**USP4 (ubiquitin specific peptidase 4 (proto-oncogene)), Equus caballus**

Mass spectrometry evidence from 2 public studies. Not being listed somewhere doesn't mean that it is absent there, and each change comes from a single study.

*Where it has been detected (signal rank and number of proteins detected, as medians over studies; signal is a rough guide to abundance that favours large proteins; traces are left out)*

• left atrium: no. 2200 of 4500 (1 study)
• left ventricle: no. 2200 of 4500 (1 study)
• right atrium: no. 2300 of 4800 (1 study)
• right ventricle: no. 2300 of 4600 (1 study)
• superficial digital flexor tendon: no. 2700 of 4600 (1 study)
• common digital extensor tendon: no. 2500 of 3800 (1 study)